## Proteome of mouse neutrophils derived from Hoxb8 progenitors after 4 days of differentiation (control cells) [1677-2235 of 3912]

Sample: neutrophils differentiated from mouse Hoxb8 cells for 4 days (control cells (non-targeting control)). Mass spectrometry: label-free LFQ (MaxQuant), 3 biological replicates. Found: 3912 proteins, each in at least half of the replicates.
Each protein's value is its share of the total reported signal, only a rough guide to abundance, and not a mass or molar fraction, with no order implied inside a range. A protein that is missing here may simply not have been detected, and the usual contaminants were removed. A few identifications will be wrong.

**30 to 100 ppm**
1600014C10Rik; Aaas; Aars1; Abcd1; Abce1; Abcf1; Abcf2; Acad11; Acat1; Acin1; Acp3; Acsl5; Adam8; Add3; Adss2; Agfg1; Ahcyl1; Ahsa2.
Akt1; Aldh16a1; Ankfy1; Antxr2; Aoah; Ap1s1; Ap2a1; Ap3m1; Apip; Arfgap1; Arfgap2; Arglu1; Arhgap17; Arhgap30; Arhgap4; Arid3a; Arl3; Arpc5l.
Arpp19; Arsa; Asl; Atp13a1; Atp1a3; Atp8a1; Aup1; Babam2; Baz1a; Baz1b; Bcap29; Bcas2; Bcl10; Bcl2l13; Birc6; Bpnt2; Brcc3; Brd3.
Brd4; Btf3l4; Bud31; Camk2g; Cbfb; Cbr1; Cbx1; Ccm2; Ccz1; Cd48; Cd84; Cdk1; Cdkn1b; Cdv3; Cebpb; Cemip2; Cers5; Cggbp1.
Chmp5; Chp1; Ciapin1; Clec12a; Clip1; Clpp; Clptm1; Cnot1; Coa7; Colgalt1; Commd3; Commd8; Comt; Copg2; Cops6; Cops8; Cox15; Cox6b1.
Cpsf3; Cpt1a; Cr1l; Creb1; Crk; Csnk2a2; Cst3; Ctbp2; Ctps1; Ctps2; Cul1; Cul2; Cul4b; Cyb5r4; Cyfip1; Cyth4; D17h6s53e; Dcun1d1.
Ddt; Ddx19a; Ddx3y; Ddx42; Ddx46; Decr1; Dera; Dglucy; Dkc1; Dnaja3; Dnajc2; Dnajc9; Dnase2; Dnm1l; Dnph1; Dock5; Drap1; Drg1.
Dut; Dync1i2; Eif4b; Eif4g1; Eif4g2; Emc3; Emc7; Emc8; Enoph1; Eps15; Eps15l1; Eral1; Erlec1; Exoc1; Exoc4; Exoc5; FAM120A; Fcgr4.
Fhip2a; Fhl3; Fhod1; Fkbp11; Fkbp8; Frg1; FRRS1; Fryl; Fut8; Fyb1; Gaa; Galk2; Gatd1; Gcat; Glb1; Glmp; Glo1; Glrx5.
Gltp; Gmppb; Gmps; Gna13; Gnaq; Gnas; Gng2; Golga2; Golga7; Gorasp2; Gpcpd1; Gps1; Grhpr; Grk6; Gsdme; Gtpbp1; Hacd2; Hacd3.
Hagh; Hat1; Hcfc1; Herc4; Hmga1; Hmox1; Hs1bp3; Hsdl1; Hspa1a/Hspa1b; Hspa4l; Iah1; Ide; Ilf3; Impa2; Inpp4a; Ipcef1; Ipo7; Ipo9.
Irak3; Irak4; Isoc2a; Isyna1; Itga4; Itgav; Itpr3; Itsn2; Ivd; Jpt2; Kif13b; Kif2a; Klc1; Kpna3; Kras; Krr1; Lactb; Lcmt1.
Lima1; Lman2l; Lpgat1; Lrrc25; Lrrc40; Lrrc47; Lrrfip2; Lrrk2; Lsm14a; Macf1; Mad2l1; Manba; Map2k3; Map4k1; Map6; Mapkapk3; Marcksl1; Marf1.
Mat2b; Mbd2; Mbnl1; Med4; Mesd; Metap1; Metap2; Mgat1; Micu1; Micu2; Mien1; Mki67; Mlkl; Mob4; Mocs3; Mogat2; Mpst; Mri1.
Mrpl10; Mrpl13; Mrpl17; Mrpl4; Mrps26; Mtap; Mtco1; Mtmr3; Mydgf; Myo18a; Myo1c; Myo5a; Naxd; Ncaph; Ncbp1; Nck1; Ndufab1; Ndufaf2.
Ndufb3; Ndufb4; Ndufb5; Ndufb6; Ndufb7; Ndufb8; Ndufb9; Ndufc2; Ndufs1; Ndufs2; Ndufs7; Nek9; Nelfcd; Nemf; Nfkb1; Nfkb2; Nfu1; Nhp2.
Nipsnap1; Nlrx1; Nop58; Npc1; Nras; Nrm; Nt5c; Nudt2; Nudt5; Numb; Nup107; Nup58; Nvl; Ogt; Osbpl9; Oxct1; Oxsr1; Pabpn1.
Pacsin2; Paip1; Pbdc1; Pdap1; Pdcd5; Pdlim2; Pdlim7; Pdzd8; Pelo; Pfas; Pfdn1; Pfkfb3; Pfkfb4; Pfkp; Pgrmc1; Pgrmc2; Phpt1; Pigk.
Pigt; Pik3cd; Pik3cg; Pik3r1; Pip4k2c; Pitrm1; Pla2g15; Plbd2; Plcb2; Plpbp; Plscr3; Pmpcb; Pmvk; Pnpla7; Pofut1; Poldip3; Polr2a; Ppa2.
Ppig; Ppih; Ppm1f; Ppm1h; Ppp1cc; Ppp1r18; Ppp1r9b; Ppp2r1b; Ppp2r2a; Ppp2r5d; Ppp4c; Ppp4r3a; Ppp5c; Ppp6c; Prcp; Preb; Prkaa1; Prkar2a.
Prkcb; Prkd2; Prkra; Prmt5; Prorsd1; Prpf31; Prpf6; Prps1; Prps2; Prpsap1; Prpsap2; Prrc1; Prune1; Psd4; Psip1; Psmb5; Psmb9; Psmg2.
Ptges2; Ptgr2; Ptpn11; Ptpn18; Ptpn7; Puf60; Pura; Pus10; Pycr3; Qdpr; Rad17; Rae1; Raf1; Ranbp3; Rasa3; Rassf5; Rbm12; Rbm7.
Rcc1; Rcn1; Rdh12; Rfc1; Rfc3; Rfc5; Rgs14; Rheb; Ripk1; Ripk3; Rnasel; Rnaset2b/Rnaset2a; Rnmt; Rock2; Rpa1; Rpa2; Rpl22l1; Rps6ka3.
Rps6ka5; Rraga/Rragb; Samm50; Sar1b; Scaf8; Scfd1; Scly; Sec23a; Sec23b; Sec63; Seh1l; Septin11; Serinc3; Sf1; Sf3a2; Sh3glb1; Shmt1; Sigmar1.
Sin3a; Sipa1; Sirt2; Slc12a6; Slc25a20; Slc28a2; Slc35a4; Slc35b2; Slc44a2; Smarcb1; Smarcc1; Snrnp40; Snrpc; Snx5; Sp110; Specc1; Spg21; Srprb.
Srrm1; Srsf11; Srsf4; Srsf9; Ssbp1; Ssna1; Ssrp1; Stag2; Stat5a; Stk17b; Stk24; Strn3; Sts; Stx12; Stx3; Stx8; Stxbp5; Suclg1.
Supt16h; Supt5h; Swap70; Sympk; Synj2bp; Taok3; Tap1; Tbc1d15; Tbc1d17; Tbc1d9b; Tbrg4; Tes; Tex10; Tfg; Thoc5; Tial1; Timm13; Timm44.
Tiprl; Tlr2; Tm9sf2; Tm9sf4; Tmed3; Tmem30a; Tmem38b; Tmem63a; Tmem87a; Tnpo3; Tns3; Tomm22; Top3b; Tpm4; Tpx2; Tradd; Traf7; Tram1.
Trappc11; Trappc12; Trim12c; Triobp; Trip12; Trip13; Trnt1; Trpv2; Trrap; Tsg101; Tsnax; Ttll12; Ttyh3; Tubg1/Tubg2; Txndc12; Txndc5; U2surp; Uba6.
Ubash3a; Ubxn4; Ubxn6; Ufc1; Uqcrfs1; Uso1; Usp15; Usp24; Usp25; Usp39; Usp4; Usp7; Usp9x; Vac14; Vamp7; Vav3; Vcpip1; Vps11.
Vps26a; Vps39; Vta1; Vti1b; Vwa5a; Wapl; Wdfy1; Wdfy4; Wdr26; Wdr5; Wdr77; Wdr82; Xrn2; Ythdf2; Zbtb8os; Zc3h13; Zc3h15; Zc3h18.
Zw10.